# VIT_07s0005g03640, Dolichyl-diphosphooligosaccharide--protein glycosyltransferase subunit 2 in Vitis vinifera

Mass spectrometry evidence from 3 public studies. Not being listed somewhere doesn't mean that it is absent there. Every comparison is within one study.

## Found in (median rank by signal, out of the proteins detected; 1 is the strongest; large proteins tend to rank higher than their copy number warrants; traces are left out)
* leaf petiole (Vitis vinifera with Grapevine red blotch virus)	rank 300 of 4000 (1 study)
* leaf petiole	rank 310 of 3900 (1 study)
* berry skin	rank 220 of 1000 (1 study)
* young leaf (Vitis vinifera with Grapevine red blotch virus)	rank 340 of 2400 (1 study)
* berry skin (Vitis vinifera with Vitis labrusca)	rank 210 of 820 (1 study)
* leaf (Vitis vinifera with Grapevine red blotch virus)	rank 410 of 3000 (1 study)
* young leaf	rank 360 of 2400 (1 study)
* berry skin (Vitis vinifera with Vitis berlandieri with Vitis riparia)	rank 280 of 1000 (1 study)
* berry mesocarp	rank 340 of 1400 (1 study)
* leaf	rank 560 of 2900 (1 study)

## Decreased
* berry mesocarp of Niagara Rosada grapevine | post-veraison vs pre-veraison | 2.1-fold (n=3)
* berry mesocarp of Niagara Rosada grapevine | post-veraison vs veraison | 2-fold (n=3)